**Os05g0117600 – E3 UFM1-protein ligase 1 homolog in Oryza sativa**

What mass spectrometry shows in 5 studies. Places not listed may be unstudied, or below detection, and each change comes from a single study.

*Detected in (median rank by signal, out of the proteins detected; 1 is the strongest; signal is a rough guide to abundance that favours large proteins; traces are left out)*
* seed | rank 1300 of 6000 (1 study)
* anther | rank 970 of 1600 (1 study)
* leaf (Oryza sativa with Magnaporthe oryzae) | rank 1600 of 2300 (1 study)
* leaf | rank 2800 of 6800 (4 studies, 1700 to 3700)

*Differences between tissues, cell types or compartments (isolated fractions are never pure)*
* Oryza sativa | seed vs leaf | 2.9-fold higher (n=3)